Title: Uncharacterized protein (FUBP3) in Gallus gallus

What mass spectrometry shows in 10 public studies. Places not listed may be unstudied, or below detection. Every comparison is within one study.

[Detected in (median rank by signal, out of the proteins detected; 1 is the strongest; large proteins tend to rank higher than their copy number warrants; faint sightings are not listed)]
chondrogenic micromass culture | no. 440 of 5900 (1 study)
midbrain | no. 780 of 5800 (1 study)
DT40 cells | no. 780 of 5100 (2 studies, 590 to 970)
liver | no. 760 of 3300 (2 studies, 550 to 960)
embryonic fibroblasts | no. 830 of 2300 (1 study)
bursa of Fabricius (Gallus gallus with Reticuloendotheliosis virus) | no. 1400 of 5600 (1 study)
brain | no. 1900 of 6300 (1 study)

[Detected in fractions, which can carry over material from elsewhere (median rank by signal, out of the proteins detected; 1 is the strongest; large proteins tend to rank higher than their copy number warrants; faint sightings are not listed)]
DT40 cells, chromatin | no. 330 of 4200 (1 study)

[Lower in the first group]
day 15 vs day 1 of chondrogenic culture [chondrogenic micromass cultures from chicken embryonic limb bud chondroprogenitor cells]: 3.1-fold (n=3)
day 6 vs day 1 of chondrogenic culture [chondrogenic micromass cultures from chicken embryonic limb bud chondroprogenitor cells]: 3.5-fold (n=3)

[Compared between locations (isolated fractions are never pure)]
migrasomes (collagen) vs cell body [Gallus gallus embryo cells]: 1.9-fold lower (n=3)
migrasomes (trypsin) vs cell body [Gallus gallus embryo cells]: 2.3-fold lower (n=2)